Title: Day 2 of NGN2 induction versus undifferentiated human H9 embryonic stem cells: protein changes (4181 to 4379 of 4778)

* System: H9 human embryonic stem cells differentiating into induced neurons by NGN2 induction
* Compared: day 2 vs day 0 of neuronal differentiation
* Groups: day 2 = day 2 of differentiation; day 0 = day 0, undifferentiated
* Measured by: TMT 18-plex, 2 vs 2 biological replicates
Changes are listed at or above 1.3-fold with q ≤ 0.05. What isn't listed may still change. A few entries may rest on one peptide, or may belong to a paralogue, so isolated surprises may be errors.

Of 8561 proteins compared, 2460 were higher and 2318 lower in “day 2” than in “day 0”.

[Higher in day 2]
* RMND5A, E3 ubiquitin-protein transferase RMND5A [Q9H871]; 1.4×
* ARL3, ADP-ribosylation factor-like protein 3 [P36405]; 1.4×
* ALDOB, Fructose-bisphosphate aldolase B [P05062]; 1.4×
* GCA, Grancalcin [P28676]; 1.4×
* FBXO41, F-box only protein 41 [Q8TF61]; 1.4×
* USP5, Ubiquitin carboxyl-terminal hydrolase 5 [P45974]; 1.4×
* GSTT2, Glutathione S-transferase theta-2 [P0CG29]; 1.4×
* SMURF2, E3 ubiquitin-protein ligase SMURF2 [Q9HAU4]; 1.4×
* GAP43, Neuromodulin [P17677]; 1.4×
* MTFR1L, Mitochondrial fission regulator 1-like [Q9H019]; 1.4×
* ARL5A, ADP-ribosylation factor-like protein 5A [Q9Y689]; 1.4×
* RUNDC3A, RUN domain-containing protein 3A [Q59EK9]; 1.4×
* PRODH, Proline dehydrogenase 1, mitochondrial [O43272]; 1.4×
* DHRS7B, Dehydrogenase/reductase SDR family member 7B [Q6IAN0]; 1.4×
* RCN2, Reticulocalbin-2 [Q14257]; 1.4×
* GSTO1, Glutathione S-transferase omega-1 [P78417]; 1.4×
* CEP120, Centrosomal protein of 120 kDa [Q8N960]; 1.4×
* RPS6KB1, Ribosomal protein S6 kinase beta-1 [P23443]; 1.4×
* GSTM1, Glutathione S-transferase Mu 1 [P09488]; 1.4×
* POLK, DNA polymerase kappa [Q9UBT6]; 1.4×
* NAPEPLD, N-acyl-phosphatidylethanolamine-hydrolyzing phospholipase D [Q6IQ20]; 1.4×
* RAB4B, Ras-related protein Rab-4B [P61018]; 1.4×
* CRKL, Crk-like protein [P46109]; 1.4×
* A0A6Q8PFP0, readthrough, Cyclin N-terminal domain-containing protein; 1.4×
* THNSL1, Threonine synthase-like 1 [Q8IYQ7]; 1.4×
* VRK1, Isoform of Q99986, Serine/threonine-protein kinase VRK1 [H0YJF7]; 1.4×
* PELI1, E3 ubiquitin-protein ligase pellino homolog 1 [Q96FA3]; 1.4×
* RPS6KA5, Ribosomal protein S6 kinase alpha-5 [O75582]; 1.4×
* BCL7C, B-cell CLL/lymphoma 7 protein family member C [Q8WUZ0]; 1.4×
* RBBP9, Serine hydrolase RBBP9 [O75884]; 1.4×
* LIN37, Protein lin-37 homolog [Q96GY3]; 1.4×
* TCP11L1, T-complex protein 11-like protein 1 [Q9NUJ3]; 1.4×
* PPP1R12A, Protein phosphatase 1 regulatory subunit 12A [O14974]; 1.4×
* PPP1R17, Protein phosphatase 1 regulatory subunit 17 [O96001]; 1.4×
* RPRD1B, Regulation of nuclear pre-mRNA domain-containing protein 1B [Q9NQG5]; 1.4×
* IDH3G, Isocitrate dehydrogenase [NAD] subunit gamma, mitochondrial [P51553]; 1.4×
* C16orf87, UPF0547 protein C16orf87 [Q6PH81]; 1.4×
* PICALM, Phosphatidylinositol-binding clathrin assembly protein [Q13492]; 1.4×
* BANF1, Barrier-to-autointegration factor [O75531]; 1.4×
* WDR7, WD repeat-containing protein 7 [Q9Y4E6]; 1.4×
* GMFG, Glia maturation factor gamma [O60234]; 1.4×
* C6orf136, Uncharacterized protein C6orf136 [Q5SQH8]; 1.4×
* MMUT, Methylmalonyl-CoA mutase, mitochondrial [P22033]; 1.4×
* DECR1, 2,4-dienoyl-CoA reductase [(3E)-enoyl-CoA-producing], mitochondrial [Q16698]; 1.4×
* CCNYL1, Cyclin-Y-like protein 1 [Q8N7R7]; 1.4×
* PPAT, Amidophosphoribosyltransferase [Q06203]; 1.4×
* AP1M1, AP-1 complex subunit mu-1 [Q9BXS5]; 1.4×
* CDH6, Cadherin-6 [P55285]; 1.4×
* ADAM15, Disintegrin and metalloproteinase domain-containing protein 15 [Q13444]; 1.4×
* ETFB, Electron transfer flavoprotein subunit beta [P38117]; 1.4×
* UBQLN1, Ubiquilin-1 [Q9UMX0]; 1.4×
* BICD2, Protein bicaudal D homolog 2 [Q8TD16]; 1.4×
* RMDN3, Regulator of microtubule dynamics protein 3 [Q96TC7]; 1.4×
* NAT1, Arylamine N-acetyltransferase 1 [P18440]; 1.4×
* SFT2D2, Vesicle transport protein SFT2B [O95562]; 1.4×
* RAB1A, Ras-related protein Rab-1A [P62820]; 1.4×
* TERF2, Telomeric repeat-binding factor 2 [Q15554]; 1.4×
* CDCA8, Borealin [Q53HL2]; 1.4×
* EFCAB7, EF-hand calcium-binding domain-containing protein 7 [A8K855]; 1.4×
* GPRC5C, G-protein coupled receptor family C group 5 member C [Q9NQ84]; 1.4×
* ULK3, Serine/threonine-protein kinase ULK3 [Q6PHR2]; 1.4×
* ECE1, Endothelin-converting enzyme 1 [P42892]; 1.4×
* ANKHD1, Ankyrin repeat and KH domain-containing protein 1 [Q8IWZ3]; 1.4×
* RRAGB, Ras-related GTP-binding protein B [Q5VZM2]; 1.4×
* CHUK, Inhibitor of nuclear factor kappa-B kinase subunit alpha [O15111]; 1.4×
* CCDC25, Coiled-coil domain-containing protein 25 [Q86WR0]; 1.4×
* RGP1, RAB6A-GEF complex partner protein 2 [Q92546]; 1.4×
* RPS6KA3, Ribosomal protein S6 kinase alpha-3 [P51812]; 1.4×
* RNFT2, E3 ubiquitin-protein ligase RNFT2 [Q96EX2]; 1.4×
* UVSSA, UV-stimulated scaffold protein A [Q2YD98]; 1.4×
* RO60, RNA-binding protein RO60 [P10155]; 1.4×
* MGAT5, Alpha-1,6-mannosylglycoprotein 6-beta-N-acetylglucosaminyltransferase A [Q09328]; 1.4×
* BORCS5, BLOC-1-related complex subunit 5 [Q969J3]; 1.4×
* ARHGEF7, Isoform of Q14155, Rho guanine nucleotide exchange factor 7 [A0A2R8YG42]; 1.4×
* ALDH2, Aldehyde dehydrogenase, mitochondrial [P05091]; 1.4×
* ATP9B, Probable phospholipid-transporting ATPase IIB [O43861]; 1.4×
* WDR37, WD repeat-containing protein 37 [Q9Y2I8]; 1.4×
* SNX33, Sorting nexin-33 [Q8WV41]; 1.4×
* FAAH, Fatty-acid amide hydrolase 1 [O00519]; 1.4×
* NFKBIL1, NF-kappa-B inhibitor-like protein 1 [Q9UBC1]; 1.4×
* DDHD1, Phospholipase DDHD1 [Q8NEL9]; 1.4×
* PLCG2, 1-phosphatidylinositol 4,5-bisphosphate phosphodiesterase gamma-2 [P16885]; 1.4×
* DNAJC18, DnaJ homolog subfamily C member 18 [Q9H819]; 1.4×
* DOCK1, Isoform of Q14185, Dedicator of cytokinesis protein 1 [A0A096LNH6]; 1.4×
* CDC42EP2, Cdc42 effector protein 2 [O14613]; 1.4×
* RAB11A, Ras-related protein Rab-11A [P62491]; 1.4×
* OXCT1, Succinyl-CoA:3-ketoacid coenzyme A transferase 1, mitochondrial [P55809]; 1.4×
* STAMBP, STAM-binding protein [O95630]; 1.4×
* AMZ2, Archaemetzincin-2 [Q86W34]; 1.4×
* SEC61A2, Protein transport protein Sec61 subunit alpha isoform 2 [Q9H9S3]; 1.4×
* CTH, Cystathionine gamma-lyase [P32929]; 1.4×
* TBC1D25, TBC1 domain family member 25 [Q3MII6]; 1.4×
* NIPSNAP2, Protein NipSnap homolog 2 [O75323]; 1.4×
* PTPN1, Tyrosine-protein phosphatase non-receptor type 1 [P18031]; 1.4×
* JMY, Junction-mediating and -regulatory protein [Q8N9B5]; 1.4×
* TSEN15, tRNA-splicing endonuclease subunit Sen15 [Q8WW01]; 1.4×
* LPIN2, Phosphatidate phosphatase LPIN2 [Q92539]; 1.4×
* LSM4, U6 snRNA-associated Sm-like protein LSm4 [Q9Y4Z0]; 1.4×
* VAPB, Vesicle-associated membrane protein-associated protein B/C [O95292]; 1.4×
* PREPL, Prolyl endopeptidase-like [Q4J6C6]; 1.4×

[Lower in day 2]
* ATG3, Ubiquitin-like-conjugating enzyme ATG3 [Q9NT62]; 1.3×
* USP16, Ubiquitin carboxyl-terminal hydrolase 16 [Q9Y5T5]; 1.3×
* PEBP1, Phosphatidylethanolamine-binding protein 1 [P30086]; 1.3×
* MBIP, MAP3K12-binding inhibitory protein 1 [Q9NS73]; 1.3×
* UIMC1, BRCA1-A complex subunit RAP80 [Q96RL1]; 1.3×
* PCDHB10, Protocadherin beta-10 [Q9UN67]; 1.3×
* FANCF, Fanconi anemia group F protein [Q9NPI8]; 1.3×
* FNDC3B, Fibronectin type III domain-containing protein 3B [Q53EP0]; 1.3×
* RUVBL1, RuvB-like 1 [Q9Y265]; 1.3×
* RPS21, Small ribosomal subunit protein eS21 [P63220]; 1.3×
* C2CD3, C2 domain-containing protein 3 [Q4AC94]; 1.3×
* PPT1, Palmitoyl-protein thioesterase 1 [P50897]; 1.3×
* H3BN98, readthrough, 40S ribosomal protein S15a; 1.3×
* BRCA2, Breast cancer type 2 susceptibility protein [P51587]; 1.3×
* SAP18, Histone deacetylase complex subunit SAP18 [O00422]; 1.3×
* SETD9, SET domain-containing protein 9 [Q8NE22]; 1.3×
* HSD17B4, Peroxisomal multifunctional enzyme type 2 [P51659]; 1.3×
* RRM2B, Ribonucleoside-diphosphate reductase subunit M2 B [Q7LG56]; 1.3×
* MRPL18, Large ribosomal subunit protein uL18m [Q9H0U6]; 1.3×
* UTP14C, U3 small nucleolar RNA-associated protein 14 homolog C [Q5TAP6]; 1.3×
* NFX1, Transcriptional repressor NF-X1 [Q12986]; 1.3×
* CYB5A, Cytochrome b5 [P00167]; 1.3×
* VRK3, Serine/threonine-protein kinase VRK3 [Q8IV63]; 1.3×
* ENTPD7, Ectonucleoside triphosphate diphosphohydrolase 7 [Q9NQZ7]; 1.3×
* SMU1, WD40 repeat-containing protein SMU1 [Q2TAY7]; 1.3×
* WARS1, Tryptophan--tRNA ligase, cytoplasmic [P23381]; 1.3×
* CPSF4, Cleavage and polyadenylation specificity factor subunit 4 [O95639]; 1.3×
* FREM2, FRAS1-related extracellular matrix protein 2 [Q5SZK8]; 1.3×
* PDP2, [Pyruvate dehydrogenase [acetyl-transferring]]-phosphatase 2, mitochondrial [Q9P2J9]; 1.3×
* NSUN5, 28S rRNA (cytosine-C(5))-methyltransferase [Q96P11]; 1.3×
* EFL1, Elongation factor-like GTPase 1 [Q7Z2Z2]; 1.3×
* TMEM214, Transmembrane protein 214 [Q6NUQ4]; 1.3×
* RAB3IP, Rab-3A-interacting protein [Q96QF0]; 1.3×
* FRMD4A, FERM domain-containing protein 4A [Q9P2Q2]; 1.3×
* POLR3C, DNA-directed RNA polymerase III subunit RPC3 [Q9BUI4]; 1.3×
* SGMS1, Phosphatidylcholine:ceramide cholinephosphotransferase 1 [Q86VZ5]; 1.3×
* FGD1, FYVE, RhoGEF and PH domain-containing protein 1 [P98174]; 1.3×
* EARS2, Nondiscriminating glutamyl-tRNA synthetase EARS2, mitochondrial [Q5JPH6]; 1.3×
* DIPK2A, Divergent protein kinase domain 2A [Q8NDZ4]; 1.3×
* MRPS7, Small ribosomal subunit protein uS7m [Q9Y2R9]; 1.3×
* CRABP2, Cellular retinoic acid-binding protein 2 [P29373]; 1.3×
* PIP4K2A, Phosphatidylinositol 5-phosphate 4-kinase type-2 alpha [P48426]; 1.3×
* CSNK1E, Casein kinase I isoform epsilon [P49674]; 1.3×
* LARS1, Leucine--tRNA ligase, cytoplasmic [Q9P2J5]; 1.3×
* RPL26L1, Ribosomal protein uL24-like [Q9UNX3]; 1.3×
* ANKRD28, Serine/threonine-protein phosphatase 6 regulatory ankyrin repeat subunit A [O15084]; 1.3×
* TRABD, TraB domain-containing protein [Q9H4I3]; 1.3×
* RPS3, Small ribosomal subunit protein uS3 [P23396]; 1.3×
* ABCE1, ATP-binding cassette sub-family E member 1 [P61221]; 1.3×
* UBE2S, Ubiquitin-conjugating enzyme E2 S [Q16763]; 1.3×
* ARHGAP1, Rho GTPase-activating protein 1 [Q07960]; 1.3×
* URI1, Unconventional prefoldin RPB5 interactor 1 [O94763]; 1.3×
* ARL6IP4, ADP-ribosylation factor-like protein 6-interacting protein 4 [Q66PJ3]; 1.3×
* RPLP0, Large ribosomal subunit protein uL10 [P05388]; 1.3×
* POLI, DNA polymerase iota [Q9UNA4]; 1.3×
* LRRC45, Leucine-rich repeat-containing protein 45 [Q96CN5]; 1.3×
* SIRT5, NAD-dependent protein deacylase sirtuin-5, mitochondrial [Q9NXA8]; 1.3×
* RANBP6, Ran-binding protein 6 [O60518]; 1.3×
* EIF4G3, Eukaryotic translation initiation factor 4 gamma 3 [O43432]; 1.3×
* PUS7L, Pseudouridylate synthase PUS7L [Q9H0K6]; 1.3×
* EIF3CL, Eukaryotic translation initiation factor 3 subunit C-like protein [B5ME19]; 1.3×
* COQ3, Ubiquinone biosynthesis O-methyltransferase, mitochondrial [Q9NZJ6]; 1.3×
* RSBN1L, Lysine-specific demethylase RSBN1L [Q6PCB5]; 1.3×
* PFN1, Profilin-1 [P07737]; 1.3×
* LARP1B, La-related protein 1B [Q659C4]; 1.3×
* FABP5, Fatty acid-binding protein 5 [Q01469]; 1.3×
* EZR, Ezrin [P15311]; 1.3×
* PIH1D1, PIH1 domain-containing protein 1 [Q9NWS0]; 1.3×
* USP19, Ubiquitin carboxyl-terminal hydrolase 19 [O94966]; 1.3×
* ELP2, Elongator complex protein 2 [Q6IA86]; 1.3×
* PAXBP1, PAX3- and PAX7-binding protein 1 [Q9Y5B6]; 1.3×
* ARMCX4, Armadillo repeat-containing X-linked protein 4 [Q5H9R4]; 1.3×
* FAM199X, Protein FAM199X [Q6PEV8]; 1.3×
* RASA3, Ras GTPase-activating protein 3 [Q14644]; 1.3×
* DCBLD1, Discoidin, CUB and LCCL domain-containing protein 1 [Q8N8Z6]; 1.3×
* CCT8, T-complex protein 1 subunit theta [P50990]; 1.3×
* RPS2, Small ribosomal subunit protein uS5 [P15880]; 1.3×
* INO80, Chromatin-remodeling ATPase INO80 [Q9ULG1]; 1.3×
* BRD2, Bromodomain-containing protein 2 [P25440]; 1.3×
* UQCRC1, Cytochrome b-c1 complex subunit 1, mitochondrial [P31930]; 1.3×
* ANK2, Ankyrin-2 [Q01484]; 1.3×
* SF3B2, Splicing factor 3B subunit 2 [Q13435]; 1.3×
* RGPD5, RANBP2-like and GRIP domain-containing protein 5/6 [Q99666]; 1.3×
* PSMA2, Proteasome subunit alpha type-2 [P25787]; 1.3×
* MIS18A, Protein Mis18-alpha [Q9NYP9]; 1.3×
* EHD3, EH domain-containing protein 3 [Q9NZN3]; 1.3×
* SLC35F2, Solute carrier family 35 member F2 [Q8IXU6]; 1.3×
* SUMF1, Formylglycine-generating enzyme [Q8NBK3]; 1.3×
* FAH, Fumarylacetoacetase [P16930]; 1.3×
* GCLM, Glutamate--cysteine ligase regulatory subunit [P48507]; 1.3×
* ARHGEF39, Rho guanine nucleotide exchange factor 39 [Q8N4T4]; 1.3×
* GART, Trifunctional purine biosynthetic protein adenosine-3 [P22102]; 1.3×
* PCDHA4, Protocadherin alpha-4 [Q9UN74]; 1.3×
* NUP214, Nuclear pore complex protein Nup214 [P35658]; 1.3×
* BOLA2, BolA-like protein 2 [Q9H3K6]; 1.3×
* RBM17, Splicing factor 45 [Q96I25]; 1.3×
* C1orf50, Uncharacterized protein C1orf50 [Q9BV19]; 1.3×
* THAP11, THAP domain-containing protein 11 [Q96EK4]; 1.3×
* KLHL23, Kelch-like protein 23 [Q8NBE8]; 1.3×